**Homo sapiens IGHV3-53 Immunoglobulin heavy variable 3-53**

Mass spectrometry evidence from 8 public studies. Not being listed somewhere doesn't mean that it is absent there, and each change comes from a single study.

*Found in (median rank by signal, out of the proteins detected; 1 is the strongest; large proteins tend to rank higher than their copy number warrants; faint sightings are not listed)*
- nasal secretions; rank 630 of 1400 (1 study)
- cerebrospinal fluid; rank 570 of 1100 (2 studies, 330 to 820)
- tear fluid; rank 1300 of 2600 (2 studies, 720 to 2000)
- bronchoalveolar lavage fluid; rank 2200 of 3200 (2 studies, 1300 to 3200)

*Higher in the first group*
- 2 days after wounding vs 1 day after wounding — full-thickness skin biopsies from leg wounds of healthy older adults — 1.6-fold (n=14)
- 7 days after wounding vs 1 day after wounding — full-thickness skin biopsies from leg wounds of healthy older adults — 1.4-fold (n=14)